PP_5235 Ubiquinone biosynthesis accessory factor UbiK in Pseudomonas putida

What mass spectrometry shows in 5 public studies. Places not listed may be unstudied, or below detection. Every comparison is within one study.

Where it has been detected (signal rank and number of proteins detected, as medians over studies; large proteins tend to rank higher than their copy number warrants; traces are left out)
* cultured cells | no. 1000 of 1900 (5 studies, 900 to 1200)

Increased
* 24 h vs 8 h in tubes, in Pseudomonas putida KT2440 engineered strain 2595: 1.5× (n=3)
* 48 h vs 8 h in tubes, in Pseudomonas putida KT2440 engineered strain 2595: 1.5× (n=3)